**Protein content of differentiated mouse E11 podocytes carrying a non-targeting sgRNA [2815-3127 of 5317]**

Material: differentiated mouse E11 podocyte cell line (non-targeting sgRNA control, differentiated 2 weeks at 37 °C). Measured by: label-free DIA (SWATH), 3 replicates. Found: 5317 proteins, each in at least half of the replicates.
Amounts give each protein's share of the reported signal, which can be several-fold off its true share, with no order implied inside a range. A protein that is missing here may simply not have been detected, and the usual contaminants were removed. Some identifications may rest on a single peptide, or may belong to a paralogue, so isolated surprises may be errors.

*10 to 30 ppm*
Abcc1 – Multidrug resistance-associated protein 1
Abhd6 – Monoacylglycerol lipase ABHD6
Acsl3/Acsl4 – Fatty acid CoA ligase Acsl3
Adam10 – Disintegrin and metalloproteinase domain-containing protein 10
Adam9 – Disintegrin and metalloproteinase domain-containing protein 9
Agpat4 – 1-acyl-sn-glycerol-3-phosphate acyltransferase delta
Ahcyl1 – S-adenosylhomocysteine hydrolase-like protein 1
Akr1b10 – Aldo-keto reductase family 1, member B10 (aldose reductase)
Akt1 – RAC-alpha serine/threonine-protein kinase
Alg8 – Dolichyl pyrophosphate Glc1Man9GlcNAc2 alpha-1,3-glucosyltransferase
Amdhd2 – N-acetylglucosamine-6-phosphate deacetylase
Anapc4 – Anaphase-promoting complex subunit 4
Ankle2 – Ankyrin repeat and LEM domain-containing protein 2
Ankrd17 – Ankyrin repeat domain-containing protein 17
Ap1g2 – AP-1 complex subunit gamma-like 2
Arfgap2 – ADP-ribosylation factor GTPase-activating protein 2
Arl6ip6 – ADP-ribosylation factor-like protein 6-interacting protein 6
Armc1 – Armadillo repeat-containing protein 1
Arsa – Arylsulfatase A
Asl – Argininosuccinate lyase
Bcl7c – B-cell CLL/lymphoma 7 protein family member C
Blvrb – Flavin reductase (NADPH)
Bnip3l – BCL2/adenovirus E1B 19 kDa protein-interacting protein 3-like
Bod1l – Biorientation of chromosomes in cell division protein 1-like 1
Brd2 – Bromodomain-containing protein 2
Brk1 – Protein BRICK1
Btaf1 – B-TFIID TATA-box-binding protein-associated factor 1
Carnmt1 – Carnosine N-methyltransferase
Cask – Peripheral plasma membrane protein CASK
Casp12 – Caspase-12
Cbr4 – 3-oxoacyl-[acyl-carrier-protein] reductase
Cc2d1b – Coiled-coil and C2 domain-containing protein 1B
Ccdc90b – Coiled-coil domain-containing protein 90B, mitochondrial
Ccdc93 – Coiled-coil domain-containing protein 93
Cdc40 – Pre-mRNA-processing factor 17
Cdc73 – Parafibromin
Cdh6 – Cadherin-6
Cdkn2aip – CDKN2A-interacting protein
Cebpzos – Protein CEBPZOS
Cers5 – Ceramide synthase 5
Clcn5 – H(+)/Cl(-) exchange transporter 5
Clip1 – CAP-Gly domain-containing linker protein 1
Clmn – Calmin
Clns1a – Methylosome subunit pICln
Clp1 – Polyribonucleotide 5'-hydroxyl-kinase Clp1
Clptm1l – Lipid scramblase CLPTM1L
Cnot2 – CCR4-NOT transcription complex subunit 2
Cnot9 – CCR4-NOT transcription complex subunit 9
Coa7 – Cytochrome c oxidase assembly factor 7
Coq7 – NADPH-dependent 3-demethoxyubiquinone 3-hydroxylase, mitochondrial
Cox14 – Cytochrome c oxidase assembly protein COX14
Cox7a2l – Cytochrome c oxidase subunit 7A2-like, mitochondrial
Creg1 – Protein CREG1
Crnkl1 – Crooked neck-like protein 1
Csnk1d/Csnk1e – Casein kinase I isoform delta
Csrp2 – Cysteine and glycine-rich protein 2
Cwf19l1 – CWF19-like protein 1
Dck – Deoxycytidine kinase
Ddx56 – Probable ATP-dependent RNA helicase DDX56
Dennd2b – DENN domain-containing protein 2B
Dhrs13 – Dehydrogenase/reductase SDR family member 13
Dhrs3 – Short-chain dehydrogenase/reductase 3
Dhx29 – ATP-dependent RNA helicase DHX29
Dhx30 – ATP-dependent RNA helicase DHX30
Diaph1 – Protein diaphanous homolog 1
Dlg3/Dlg1 – Disks large homolog 3
Dnajc19 – Mitochondrial import inner membrane translocase subunit TIM14
Dnajc2 – DnaJ homolog subfamily C member 2
Dpysl4 – Dihydropyrimidinase-related protein 4
Dus3l – tRNA-dihydrouridine(47) synthase [NAD(P)(+)]-like
Dusp3 – Dual specificity protein phosphatase 3
Echdc2 – Enoyl-CoA hydratase domain-containing protein 2, mitochondrial
Enoph1 – Enolase-phosphatase E1
Eogt – EGF domain-specific O-linked N-acetylglucosamine transferase
Eral1 – GTPase Era, mitochondrial
Erc1 – ELKS/Rab6-interacting/CAST family member 1
Exoc1 – Exocyst complex component 1
Exoc2 – Exocyst complex component 2
Extl2 – Exostosin-like 2
Farp1 – FERM, ARHGEF and pleckstrin domain-containing protein 1
Fbxl22 – F-box and leucine-rich protein 22
Fdx1 – Adrenodoxin, mitochondrial
Fmnl3 – Formin-like protein 3
Frg1 – Protein FRG1
Frk – Tyrosine-protein kinase FRK
Fxn – Frataxin, mitochondrial
Fyn/Yes1 – Tyrosine-protein kinase Fyn
Gak – Cyclin-G-associated kinase
Galnt4/Galnt2 – Polypeptide N-acetylgalactosaminyltransferase 4
Gapvd1 – GTPase-activating protein and VPS9 domain-containing protein 1
Gcat – 2-amino-3-ketobutyrate coenzyme A ligase, mitochondrial
Gid8 – Glucose-induced degradation protein 8 homolog
Git1 – ARF GTPase-activating protein GIT1
Gmpr – GMP reductase 1
Golga2 – Golgin subfamily A member 2
Gosr1 – Golgi SNAP receptor complex member 1
Gpaa1 – GPI-anchor transamidase component GPAA1
Gphn – Gephyrin
Grhpr – Glyoxylate reductase/hydroxypyruvate reductase
Gtf3c2 – General transcription factor 3C polypeptide 2
Gtpbp1 – GTP-binding protein 1
H1-1 – Histone H1.1
H2-Q7/H2-Q8/H2-Q9 – H-2 class I histocompatibility antigen, Q7 alpha chain
Hars2 – Histidine--tRNA ligase, mitochondrial
Hexim1 – Protein HEXIM1
Hmbs – Porphobilinogen deaminase
Hmg20a – High mobility group protein 20A
Hscb – Iron-sulfur cluster co-chaperone protein HscB
Hsd17b8 – (3R)-3-hydroxyacyl-CoA dehydrogenase
Hsdl1 – Inactive hydroxysteroid dehydrogenase-like protein 1
Iah1 – Isoamyl acetate-hydrolyzing esterase 1 homolog
Ifi211 – Interferon-activable protein 211
Igf2bp1 – Insulin-like growth factor 2 mRNA-binding protein 1
Ipo4 – Importin-4
Isoc2a – Isochorismatase domain-containing protein 2A
Itch – E3 ubiquitin-protein ligase Itchy
Itgb7 – Integrin beta-7
Iws1 – Protein IWS1 homolog
Kcnma1 – Calcium-activated potassium channel subunit alpha-1
Kctd5 – BTB/POZ domain-containing protein KCTD5
Kgd4 – Alpha-ketoglutarate dehydrogenase component 4
Kif11 – Kinesin-like protein KIF11
Krtcap2 – Dolichyl-diphosphooligosaccharide--protein glycosyltransferase subunit KCP2
Lars2 – Probable leucine--tRNA ligase, mitochondrial
Lemd3 – Inner nuclear membrane protein Man1
Lig1 – DNA ligase 1
Lrrc58 – Leucine-rich repeat-containing protein 58
Lrrc7 – Leucine-rich repeat-containing protein 7
Mad1l1 – Mitotic spindle assembly checkpoint protein MAD1
Maip1 – m-AAA protease-interacting protein 1, mitochondrial
Map2k2 – Dual specificity mitogen-activated protein kinase kinase 2
Map7d1 – MAP7 domain-containing protein 1
Mapre2 – Microtubule-associated protein RP/EB family member 2
Mboat7 – Membrane-bound acylglycerophosphatidylinositol O-acyltransferase MBOAT7
Mcc – Mutated in colorectal cancers
Mcl1 – Induced myeloid leukemia cell differentiation protein Mcl-1 homolog
Mcm3ap – Germinal-center associated nuclear protein
Mia2 – Melanoma inhibitory activity protein 2
Mmab – Corrinoid adenosyltransferase MMAB
Mmp14 – Matrix metalloproteinase-14
Mpv17 – Mitochondrial inner membrane protein Mpv17
Mrpl1 – Large ribosomal subunit protein uL1m
Mrpl16 – Large ribosomal subunit protein uL16m
Mrpl18 – Large ribosomal subunit protein uL18m
Mrpl49 – Large ribosomal subunit protein mL49
Mrps15 – Small ribosomal subunit protein uS15m
Mrps18a – Large ribosomal subunit protein mL66
Mrps26 – Small ribosomal subunit protein mS26
Mrps33 – Small ribosomal subunit protein mS33
Mrps5 – Small ribosomal subunit protein uS5m
Mrps6 – Small ribosomal subunit protein bS6m
Msto1 – Protein misato homolog 1
Mtmr2 – Phosphatidylinositol-3,5-bisphosphate 3-phosphatase MTMR2
Mtpap – Poly(A) RNA polymerase, mitochondrial
Myo5a – Unconventional myosin-Va
Myo9a/Myo9b – Unconventional myosin-IXa
Ncapg – Non-SMC condensin I complex, subunit G
Ncbp2 – Nuclear cap-binding protein subunit 2
Nelfa – Negative elongation factor A
Nelfb – Negative elongation factor B
Nhlrc3 – NHL repeat-containing protein 3
Nipbl – Nipped-B-like protein
Nme3 – Nucleoside diphosphate kinase 3
Nmnat3 – Nicotinamide/nicotinic acid mononucleotide adenylyltransferase 3
Nmral1 – NmrA-like family domain-containing protein 1
Noc3l – Nucleolar complex protein 3 homolog
Nr3c1 – Glucocorticoid receptor
Nt5c2 – Cytosolic purine 5'-nucleotidase
Nup43 – Nucleoporin Nup43
Nup58 – Nucleoporin p58/p45
Nvl – Nuclear valosin-containing protein-like
Nxt2/Nxt1 – NTF2-related export protein 2
Ogfr – Opioid growth factor receptor
Osbpl8 – Oxysterol-binding protein-related protein 8
Oxr1 – Oxidation resistance protein 1
Paf1 – RNA polymerase II-associated factor 1 homolog
Parn – Poly(A)-specific ribonuclease PARN
Pcm1 – Pericentriolar material 1 protein
Pdcd2 – Programmed cell death protein 2
Pdp1 – [Pyruvate dehydrogenase [acetyl-transferring]]-phosphatase 1, mitochondrial
Pgm5 – Phosphoglucomutase-like protein 5
Pik3r4 – Phosphoinositide 3-kinase regulatory subunit 4
Pkhd1 – Fibrocystin
Plat – Tissue-type plasminogen activator
Plekha2 – Pleckstrin homology domain-containing family A member 2
Plekhh2 – Pleckstrin homology domain-containing family H member 2
Pnkp – Bifunctional polynucleotide phosphatase/kinase
Pold1 – DNA polymerase delta catalytic subunit
Pole3 – DNA polymerase epsilon subunit 3
Polr2h – DNA-directed RNA polymerases I, II, and III subunit RPABC3
Pop1 – Processing of 1, ribonuclease P/MRP family, (S. cerevisiae)
Ppie – Peptidyl-prolyl cis-trans isomerase E
Ppil4 – Peptidyl-prolyl cis-trans isomerase-like 4
Ppp4r2 – Serine/threonine-protein phosphatase 4 regulatory subunit 2
Ppp5c – Serine/threonine-protein phosphatase 5
Ppp6r1 – Serine/threonine-protein phosphatase 6 regulatory subunit 1
Ppp6r2 – Serine/threonine-protein phosphatase 6 regulatory subunit 2
Prmt3 – Protein arginine N-methyltransferase 3
Prpsap1 – Phosphoribosyl pyrophosphate synthase-associated protein 1
Psmf1 – Proteasome inhibitor PI31 subunit
Psmg2 – Proteasome assembly chaperone 2
Ptk2 – Focal adhesion kinase 1
Ptp4a1 – Protein tyrosine phosphatase type IVA 1
Ptpn9 – Tyrosine-protein phosphatase non-receptor type 9
Ptpra – Receptor-type tyrosine-protein phosphatase alpha
Pum1 – Pumilio homolog 1
Pym1 – Partner of Y14 and mago
Rab4a/Rab4b – Ras-related protein Rab-4A
Rab4b – Ras-related protein Rab-4B
Rabl3 – Rab-like protein 3
Raet1e – Retinoic acid early-inducible protein 1-epsilon
Ralbp1 – RalA-binding protein 1
Rap1gds1 – Rap1 GTPase-GDP dissociation stimulator 1
Rbm10 – RNA-binding protein 10
Rbm15 – RNA-binding protein 15
Rbm28 – RNA-binding protein 28
Rbm42 – RNA-binding protein 42
Rbx1 – E3 ubiquitin-protein ligase RBX1
Rdh14 – Retinol dehydrogenase 14
Renbp – N-acylglucosamine 2-epimerase
Rin1 – Ras and Rab interactor 1
Rnf2 – E3 ubiquitin-protein ligase RING2
Rpa3 – Replication protein A 14 kDa subunit
Rpf2 – Ribosome production factor 2 homolog
Rpp30 – Ribonuclease P protein subunit p30
Rpp38 – Ribonuclease P protein subunit p38
Rrp1 – Ribosomal RNA processing protein 1 homolog A
Rrp15 – RRP15-like protein
Rrp1b – Ribosomal RNA processing protein 1 homolog B
Sap30bp – SAP30-binding protein
Sardh – Sarcosine dehydrogenase, mitochondrial
Scamp2 – Secretory carrier-associated membrane protein 2
Scd2 – Stearoyl-CoA desaturase 2
Sco2 – Protein SCO2 homolog, mitochondrial
Scrn1 – Secernin-1
Selenof – Selenoprotein F
Sema3c – Semaphorin-3C
Serping1 – Plasma protease C1 inhibitor
Shoc2 – Leucine-rich repeat protein SHOC-2
Shroom4 – Protein Shroom4
Sin3a – Paired amphipathic helix protein Sin3a
Slc12a9 – Solute carrier family 12 member 9
Slc25a22 – Mitochondrial glutamate carrier 1
Slc25a40 – Mitochondrial glutathione transporter SLC25A40
Slc27a4 – Long-chain fatty acid transport protein 4
Slc33a1 – Acetyl-coenzyme A transporter 1
Slc44a1 – Choline transporter-like protein 1
Slc66a3 – Solute carrier family 66 member 3
Smap1 – Stromal membrane-associated protein 1
Smarcd3/Smarcd2 – SWI/SNF-related matrix-associated actin-dependent regulator of chromatin subfamily D member 3
Smpd2 – Sphingomyelin phosphodiesterase 2
Snap29 – Synaptosomal-associated protein 29
Snap47 – Synaptosomal-associated protein 47
Snapin – SNARE-associated protein Snapin
Sorbs1 – Sorbin and SH3 domain-containing protein 1
Sort1 – Sortilin
Srpk1 – SRSF protein kinase 1
Stk39 – STE20/SPS1-related proline-alanine-rich protein kinase
Stx18 – Syntaxin-18
Stx4 – Syntaxin-4
Stx8 – Syntaxin-8
Stxbp3 – Syntaxin-binding protein 3
Svil – Supervillin
Swi5 – DNA repair protein SWI5 homolog
Tapt1 – Transmembrane anterior posterior transformation protein 1
Tbc1d10a – TBC1 domain family member 10A
Tbl2 – Transducin beta-like protein 2
Tes – Testin
Tgfbr3 – Transforming growth factor beta receptor type 3
Them6 – Protein THEM6
Thoc5 – THO complex subunit 5 homolog
Thumpd1 – THUMP domain-containing protein 1
Thyn1 – Thymocyte nuclear protein 1
Timm23 – Mitochondrial import inner membrane translocase subunit Tim23
Tmem263 – Transmembrane protein 263
Tmem63a – Mechanosensitive cation channel TMEM63A
Tmem63b – Mechanosensitive cation channel TMEM63B
Tom1l2 – TOM1-like protein 2
Tor1aip2 – Torsin-1A-interacting protein 2
Tor3a – Torsin-3A
Trip10 – Cdc42-interacting protein 4
Tspan9 – Tetraspanin-9
Tsr1 – Pre-rRNA-processing protein TSR1 homolog
Tubgcp2 – Gamma-tubulin complex component 2
Uba5 – Ubiquitin-like modifier-activating enzyme 5
Ube2q1 – Ubiquitin-conjugating enzyme E2 Q1
Ubfd1 – Ubiquitin domain-containing protein UBFD1
Ubqln4 – Ubiquilin-4
Uck1/Uck2 – Uridine-cytidine kinase 1
Ufsp2 – Ufm1-specific protease 2
Upf2 – Regulator of nonsense transcripts 2
Uprt – Uracil phosphoribosyltransferase homolog
Usp47 – Ubiquitin carboxyl-terminal hydrolase 47
Utp18 – U3 small nucleolar RNA-associated protein 18 homolog
Utp3 – Something about silencing protein 10
Utp6 – U3 small nucleolar RNA-associated protein 6 homolog
Vac14 – Protein VAC14 homolog
Vps26b – Vacuolar protein sorting-associated protein 26B
Vwa8 – von Willebrand factor A domain-containing protein 8
Washc4 – WASH complex subunit 4
Wdfy1 – WD repeat and FYVE domain-containing protein 1
Wdr46 – WD repeat-containing protein 46
Wdr70 – WD repeat-containing protein 70
Xrcc1 – DNA repair protein XRCC1
Ylpm1 – YLP motif-containing protein 1
Ythdf2 – YTH domain-containing family protein 2
Zc3h11a – Zinc finger CCCH domain-containing protein 11A
Zc3h7b – Zinc finger CCCH type-containing 7B
Znf512 – Zinc finger protein 512
Znf622 – Cytoplasmic 60S subunit biogenesis factor ZNF622
Znf638 – Zinc finger protein 638
Znf706 – Zinc finger protein 706
Zw10 – Centromere/kinetochore protein zw10 homolog